== ccmF Cytochrome c-type biogenesis protein CcmF, Pseudomonas aeruginosa ==

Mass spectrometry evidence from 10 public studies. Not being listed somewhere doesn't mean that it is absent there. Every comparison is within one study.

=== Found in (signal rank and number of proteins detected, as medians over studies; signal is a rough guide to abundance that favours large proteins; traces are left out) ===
cultured cells (Pseudomonas aeruginosa with Pseudomonas phage WCHPA-P1); #1800 of 3400 (1 study)
cultured cells (Pseudomonas aeruginosa with Pseudomonas phage phiKZ); #1800 of 3000 (2 studies, 1500 to 2000)
cultured cells; #1700 of 2800 (8 studies, middle half 1200 to 2100)

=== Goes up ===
Pseudomonas aeruginosa clinical isolate LESB58 grown in cation-adjusted Mueller-Hinton broth | carbenicillin (4 h) vs untreated 4 h control | 2.3-fold (n=4)
Pseudomonas aeruginosa cultured in LB medium to early stationary phase | oxaborole-resistant mutant 5 vs wild type | 1.8-fold (n=4)
Pseudomonas aeruginosa cultured in LB medium to early stationary phase | oxaborole-resistant mutant 7 vs wild type | 1.8-fold (n=4)
Pseudomonas aeruginosa cultured in LB medium to early stationary phase | oxaborole-resistant mutant 11 vs wild type | 1.7-fold (n=4)